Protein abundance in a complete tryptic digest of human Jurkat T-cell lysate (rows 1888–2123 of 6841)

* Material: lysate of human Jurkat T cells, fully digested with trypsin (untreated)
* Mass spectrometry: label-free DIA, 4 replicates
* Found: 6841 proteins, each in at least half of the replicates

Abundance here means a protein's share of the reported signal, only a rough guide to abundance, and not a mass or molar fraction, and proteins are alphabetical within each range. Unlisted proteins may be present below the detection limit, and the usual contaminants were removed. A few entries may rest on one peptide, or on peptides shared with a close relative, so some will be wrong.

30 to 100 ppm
ABR (Active breakpoint cluster region-related protein) [Q12979]; ABRAXAS2 (BRISC complex subunit Abraxas 2) [Q15018]; ADD1 (Alpha-adducin) [P35611]; AGO1 (Protein argonaute-1) [Q9UL18]; AIFM1 (Apoptosis-inducing factor 1, mitochondrial) [O95831]; AK3 (GTP:AMP phosphotransferase AK3, mitochondrial) [Q9UIJ7]; ANAPC4 (Anaphase-promoting complex subunit 4) [Q9UJX5]; ANKRD17 (Ankyrin repeat domain-containing protein 17) [O75179]; AP2A2 (AP-2 complex subunit alpha-2) [O94973]; ARGLU1 (Arginine and glutamate-rich protein 1) [Q9NWB6]; ARHGAP45 (Rho GTPase-activating protein 45) [Q92619]; ARID1A (AT-rich interactive domain-containing protein 1A) [O14497]; ARL6IP4 (ADP-ribosylation factor-like protein 6-interacting protein 4) [Q66PJ3].
ASF1B (Histone chaperone ASF1B) [Q9NVP2]; ATAD3A (ATPase family AAA domain-containing protein 3A) [Q9NVI7]; ATL3 (Atlastin-3) [Q6DD88]; ATP5MG (ATP synthase F(0) complex subunit g, mitochondrial) [O75964]; ATP6V1F (V-type proton ATPase subunit F) [Q16864]; ATXN3 (Ataxin-3) [P54252]; BABAM1 (BRISC and BRCA1-A complex member 1) [Q9NWV8]; BCL7A (B-cell CLL/lymphoma 7 protein family member A) [Q4VC05]; BLOC1S3 (Biogenesis of lysosome-related organelles complex 1 subunit 3) [Q6QNY0]; BRCC3 (Lys-63-specific deubiquitinase BRCC36) [P46736]; BUD31 (Protein BUD31 homolog) [P41223]; BYSL (Bystin) [Q13895]; C12orf57 (Protein C10) [Q99622].
C9orf78 (Splicing factor C9orf78) [Q9NZ63]; CASP6 (Caspase-6) [P55212]; CASP8 (Caspase-8) [Q14790]; CCDC22 (Coiled-coil domain-containing protein 22) [O60826]; CCDC97 (Coiled-coil domain-containing protein 97) [Q96F63]; CD5 (T-cell surface glycoprotein CD5) [P06127]; CD7 (T-cell antigen CD7) [P09564]; CDC73 (Parafibromin) [Q6P1J9]; CDK11B (Cyclin-dependent kinase 11B) [P21127]; CDKN2AIP (CDKN2A-interacting protein) [Q9NXV6]; CELF2 (CUGBP Elav-like family member 2) [O95319]; CHD1L (Chromodomain-helicase-DNA-binding protein 1-like) [Q86WJ1]; CHMP1A (Charged multivesicular body protein 1a) [Q9HD42].
CHMP4A (Charged multivesicular body protein 4a) [Q9BY43]; CHTF18 (Chromosome transmission fidelity protein 18 homolog) [Q8WVB6]; CHUK (Inhibitor of nuclear factor kappa-B kinase subunit alpha) [O15111]; CIAO2B (Cytosolic iron-sulfur assembly component 2B) [Q9Y3D0]; CLTCL1 (Clathrin heavy chain 2) [P53675]; COX5A (Cytochrome c oxidase subunit 5A, mitochondrial) [P20674]; COX7C (Cytochrome c oxidase subunit 7C, mitochondrial) [P15954]; CPSF1 (Cleavage and polyadenylation specificity factor subunit 1) [Q10570]; CPVL (Probable serine carboxypeptidase CPVL) [Q9H3G5]; CRK (Adapter molecule crk) [P46108]; CTSB (Cathepsin B) [P07858]; CUL5 (Cullin-5) [Q93034]; CUSTOS (Protein CUSTOS) [Q96C57].
CXorf38 (Uncharacterized protein CXorf38) [Q8TB03]; CYFIP1 (Cytoplasmic FMR1-interacting protein 1) [Q7L576]; DCAF11 (DDB1- and CUL4-associated factor 11) [Q8TEB1]; DCTN5 (Dynactin subunit 5) [Q9BTE1]; DCUN1D5 (DCN1-like protein 5) [Q9BTE7]; DCXR (L-xylulose reductase) [Q7Z4W1]; DDX47 (Probable ATP-dependent RNA helicase DDX47) [Q9H0S4]; DHFR (Dihydrofolate reductase) [P00374]; DIMT1 (Dimethyladenosine transferase) [Q9UNQ2]; DNAAF5 (Dynein axonemal assembly factor 5) [Q86Y56]; DNM3 (Dynamin-3) [Q9UQ16]; DOCK2 (Dedicator of cytokinesis protein 2) [Q92608]; DPY30 (Protein dpy-30 homolog) [Q9C005].
DTD1 (D-aminoacyl-tRNA deacylase 1) [Q8TEA8]; EBNA1BP2 (Probable rRNA-processing protein EBP2) [Q99848]; EBP (3-beta-hydroxysteroid-Delta(8),Delta(7)-isomerase) [Q15125]; ECSIT (Evolutionarily conserved signaling intermediate in Toll pathway, mitochondrial) [Q9BQ95]; EEFSEC (Selenocysteine-specific elongation factor) [P57772]; EIF1 (Eukaryotic translation initiation factor 1) [P41567]; EIF2B3 (Translation initiation factor eIF2B subunit gamma) [Q9NR50]; EIF2B5 (Translation initiation factor eIF2B subunit epsilon) [Q13144]; EIF4EBP1 (Eukaryotic translation initiation factor 4E-binding protein 1) [Q13541]; EIPR1 (EARP and GARP complex-interacting protein 1) [Q53HC9]; ELP2 (Elongator complex protein 2) [Q6IA86]; ENY2 (Transcription and mRNA export factor ENY2) [Q9NPA8]; EPB41L2 (Band 4.1-like protein 2) [O43491].
ERAP2 (Endoplasmic reticulum aminopeptidase 2) [Q6P179]; ERP44 (Endoplasmic reticulum resident protein 44) [Q9BS26]; ESYT1 (Extended synaptotagmin-1) [Q9BSJ8]; EXOC2 (Exocyst complex component 2) [Q96KP1]; EXOSC10 (Exosome complex component 10) [Q01780]; EXOSC7 (Exosome complex component RRP42) [Q15024]; FAM136A (Protein FAM136A) [Q96C01]; FAM50A (Protein FAM50A) [Q14320]; FANCD2 (Fanconi anemia group D2 protein) [Q9BXW9]; FANCI (Fanconi anemia group I protein) [Q9NVI1]; FOXK1 (Forkhead box protein K1) [P85037]; GBF1 (Golgi-specific brefeldin A-resistance guanine nucleotide exchange factor 1) [Q92538]; GIGYF2 (GRB10-interacting GYF protein 2) [Q6Y7W6].
GINS4 (DNA replication complex GINS protein SLD5) [Q9BRT9]; GLYR1 (Cytokine-like nuclear factor N-PAC) [Q49A26]; GNB3 (Guanine nucleotide-binding protein G(I)/G(S)/G(T) subunit beta-3) [P16520]; GNL3 (Guanine nucleotide-binding protein-like 3) [Q9BVP2]; GNS (N-acetylglucosamine-6-sulfatase) [P15586]; GPALPP1 (GPALPP motifs-containing protein 1) [Q8IXQ4]; GPD1L (Glycerol-3-phosphate dehydrogenase 1-like protein) [Q8N335]; GRPEL1 (GrpE protein homolog 1, mitochondrial) [Q9HAV7]; GSTZ1 (Maleylacetoacetate isomerase) [O43708]; GUK1 (Guanylate kinase) [Q16774]; HDGFL2 (Hepatoma-derived growth factor-related protein 2) [Q7Z4V5]; HDLBP (Vigilin) [Q00341]; HGS (Hepatocyte growth factor-regulated tyrosine kinase substrate) [O14964].
HIBCH (3-hydroxyisobutyryl-CoA hydrolase, mitochondrial) [Q6NVY1]; HMBS (Porphobilinogen deaminase) [P08397]; HNRNPH2 (Heterogeneous nuclear ribonucleoprotein H2) [P55795]; HNRNPLL (Heterogeneous nuclear ribonucleoprotein L-like) [Q8WVV9]; HOOK3 (Protein Hook homolog 3) [Q86VS8]; HPCAL1 (Hippocalcin-like protein 1) [P37235]; IGBP1 (Immunoglobulin-binding protein 1) [P78318]; IGF2BP3 (Insulin-like growth factor 2 mRNA-binding protein 3) [O00425]; IK (Protein Red) [Q13123]; INTS13 (Integrator complex subunit 13) [Q9NVM9]; IRF2BPL (Probable E3 ubiquitin-protein ligase IRF2BPL) [Q9H1B7]; IRGQ (Immunity-related GTPase family Q protein) [Q8WZA9]; ISY1 (Pre-mRNA-splicing factor ISY1 homolog) [Q9ULR0].
ITK (Tyrosine-protein kinase ITK/TSK) [Q08881]; KBTBD11 (Kelch repeat and BTB domain-containing protein 11) [O94819]; LAMTOR2 (Ragulator complex protein LAMTOR2) [Q9Y2Q5]; LAMTOR3 (Ragulator complex protein LAMTOR3) [Q9UHA4]; LARP7 (La-related protein 7) [Q4G0J3]; LBR (Delta(14)-sterol reductase LBR) [Q14739]; LGALS3BP (Galectin-3-binding protein) [Q08380]; LIN7C (Protein lin-7 homolog C) [Q9NUP9]; LRRC57 (Leucine-rich repeat-containing protein 57) [Q8N9N7]; LYRM7 (Complex III assembly factor LYRM7) [Q5U5X0]; MAP2K4 (Dual specificity mitogen-activated protein kinase kinase 4) [P45985]; MAPKAPK3 (MAP kinase-activated protein kinase 3) [Q16644]; MED20 (Mediator of RNA polymerase II transcription subunit 20) [Q9H944].
METTL16 (RNA N(6)-adenosine-methyltransferase METTL16) [Q86W50]; MOB2 (MOB kinase activator 2) [Q70IA6]; MOB4 (MOB-like protein phocein) [Q9Y3A3]; MRC2 (C-type mannose receptor 2) [Q9UBG0]; MRPS16 (Small ribosomal subunit protein bS16m) [Q9Y3D3]; MRPS28 (Small ribosomal subunit protein bS1m) [Q9Y2Q9]; MRTO4 (mRNA turnover protein 4 homolog) [Q9UKD2]; MT-ATP6 (ATP synthase F(0) complex subunit a) [P00846]; MTHFD1L (Monofunctional C1-tetrahydrofolate synthase, mitochondrial) [Q6UB35]; MVB12A (Multivesicular body subunit 12A) [Q96EY5]; MYEF2 (Myelin expression factor 2) [Q9P2K5]; MYO1G (Unconventional myosin-Ig) [B0I1T2]; NCBP2 (Nuclear cap-binding protein subunit 2) [P52298].
NDRG1 (Protein NDRG1) [Q92597]; NDUFS3 (NADH dehydrogenase [ubiquinone] iron-sulfur protein 3, mitochondrial) [O75489]; NGLY1 (Peptide-N(4)-(N-acetyl-beta-glucosaminyl)asparagine amidase) [Q96IV0]; NMI (N-myc-interactor) [Q13287]; NOC2L (Nucleolar complex protein 2 homolog) [Q9Y3T9]; NR2C2AP (Nuclear receptor 2C2-associated protein) [Q86WQ0]; NRF1 (Nuclear respiratory factor 1) [Q16656]; NUP155 (Nuclear pore complex protein Nup155) [O75694]; NXN (Nucleoredoxin) [Q6DKJ4]; PAF1 (RNA polymerase II-associated factor 1 homolog) [Q8N7H5]; PAK1IP1 (p21-activated protein kinase-interacting protein 1) [Q9NWT1]; PALM2AKAP2 (PALM2-AKAP2 fusion protein) [Q9Y2D5]; PARN (Poly(A)-specific ribonuclease PARN) [O95453].
PCK2 (Phosphoenolpyruvate carboxykinase [GTP], mitochondrial) [Q16822]; PCYT2 (Ethanolamine-phosphate cytidylyltransferase) [Q99447]; PEA15 (Astrocytic phosphoprotein PEA-15) [Q15121]; PICALM (Phosphatidylinositol-binding clathrin assembly protein) [Q13492]; PLBD2 (Putative phospholipase B-like 2) [Q8NHP8]; PNN (Pinin) [Q9H307]; POLR2K (DNA-directed RNA polymerases I, II, and III subunit RPABC4) [P53803]; PPFIA1 (Liprin-alpha-1) [Q13136]; PPIL4 (Peptidyl-prolyl cis-trans isomerase-like 4) [Q8WUA2]; PPP4R2 (Serine/threonine-protein phosphatase 4 regulatory subunit 2) [Q9NY27]; PPWD1 (Peptidylprolyl isomerase domain and WD repeat-containing protein 1) [Q96BP3]; PRIM2 (DNA primase large subunit) [P49643]; PURA (Transcriptional activator protein Pur-alpha) [Q00577].
QKI (KH domain-containing RNA-binding protein QKI) [Q96PU8]; QTRT2 (Queuine tRNA-ribosyltransferase accessory subunit 2) [Q9H974]; RAB3GAP1 (Rab3 GTPase-activating protein catalytic subunit) [Q15042]; RAB3GAP2 (Rab3 GTPase-activating protein non-catalytic subunit) [Q9H2M9]; RAVER1 (Ribonucleoprotein PTB-binding 1) [Q8IY67]; RBM22 (Pre-mRNA-splicing factor RBM22) [Q9NW64]; RCSD1 (CapZ-interacting protein) [Q6JBY9]; REPS1 (RalBP1-associated Eps domain-containing protein 1) [Q96D71]; RFC1 (Replication factor C subunit 1) [P35251]; RIC8A (Chaperone Ric-8A) [Q9NPQ8]; RPN2 (Dolichyl-diphosphooligosaccharide--protein glycosyltransferase subunit 2) [P04844]; RPS26 (Small ribosomal subunit protein eS26) [P62854]; RRAS (Ras-related protein R-Ras) [P10301].
SAP18 (Histone deacetylase complex subunit SAP18) [O00422]; SCAMP2 (Secretory carrier-associated membrane protein 2) [O15127]; SCCPDH (Saccharopine dehydrogenase-like oxidoreductase) [Q8NBX0]; SCPEP1 (Retinoid-inducible serine carboxypeptidase) [Q9HB40]; SCRN1 (Secernin-1) [Q12765]; SCRN2 (Secernin-2) [Q96FV2]; SCYL2 (SCY1-like protein 2) [Q6P3W7]; SEC23IP (SEC23-interacting protein) [Q9Y6Y8]; SELENOH (Selenoprotein H) [Q8IZQ5]; SH3GLB2 (Endophilin-B2) [Q9NR46]; SIN3A (Paired amphipathic helix protein Sin3a) [Q96ST3]; SIRT1 (NAD-dependent protein deacetylase sirtuin-1) [Q96EB6]; SLC16A1 (Monocarboxylate transporter 1) [P53985].
SMARCA5 (SWI/SNF-related matrix-associated actin-dependent regulator of chromatin subfamily A member 5) [O60264]; SMCHD1 (Structural maintenance of chromosomes flexible hinge domain-containing protein 1) [A6NHR9]; SMN1 (Survival motor neuron protein) [Q16637]; SMYD3 (Histone-lysine N-methyltransferase SMYD3) [Q9H7B4]; SNAPIN (SNARE-associated protein Snapin) [O95295]; SRRM1 (Serine/arginine repetitive matrix protein 1) [Q8IYB3]; STAT5B (Signal transducer and activator of transcription 5B) [P51692]; STK4 (Serine/threonine-protein kinase 4) [Q13043]; STRBP (Spermatid perinuclear RNA-binding protein) [Q96SI9]; STX7 (Syntaxin-7) [O15400]; STXBP2 (Syntaxin-binding protein 2) [Q15833]; SWAP70 (Switch-associated protein 70) [Q9UH65]; SYMPK (Symplekin) [Q92797].
TACC3 (Transforming acidic coiled-coil-containing protein 3) [Q9Y6A5]; TBC1D13 (TBC1 domain family member 13) [Q9NVG8]; TBL3 (Transducin beta-like protein 3) [Q12788]; THOC5 (THO complex subunit 5) [Q13769]; TIMM9 (Mitochondrial import inner membrane translocase subunit Tim9) [Q9Y5J7]; TK1 (Thymidine kinase, cytosolic) [P04183]; TKFC (Triokinase/FMN cyclase) [Q3LXA3]; TMLHE (Trimethyllysine dioxygenase, mitochondrial) [Q9NVH6]; TNFAIP8 (Tumor necrosis factor alpha-induced protein 8) [O95379]; TNKS1BP1 (182 kDa tankyrase-1-binding protein) [Q9C0C2]; TP53BP1 (TP53-binding protein 1) [Q12888]; TRAPPC1 (Trafficking protein particle complex subunit 1) [Q9Y5R8]; TRIR (Telomerase RNA component interacting RNase) [Q9BQ61].
TRMT5 (tRNA (guanine(37)-N(1))-methyltransferase) [Q32P41]; UBE2D1 (Ubiquitin-conjugating enzyme E2 D1) [P51668]; UNC119B (Protein unc-119 homolog B) [A6NIH7]; UNC45A (Protein unc-45 homolog A) [Q9H3U1]; UQCRC1 (Cytochrome b-c1 complex subunit 1, mitochondrial) [P31930]; USP10 (Ubiquitin carboxyl-terminal hydrolase 10) [Q14694]; USP8 (Ubiquitin carboxyl-terminal hydrolase 8) [P40818]; VRK1 (Serine/threonine-protein kinase VRK1) [Q99986]; WDR3 (WD repeat-containing protein 3) [Q9UNX4]; WDR70 (WD repeat-containing protein 70) [Q9NW82]; WDR82 (WD repeat-containing protein 82) [Q6UXN9]; WTAP (Pre-mRNA-splicing regulator WTAP) [Q15007]; YTHDF2 (YTH domain-containing family protein 2) [Q9Y5A9].
YTHDF3 (YTH domain-containing family protein 3) [Q7Z739]; ZYX (Zyxin) [Q15942].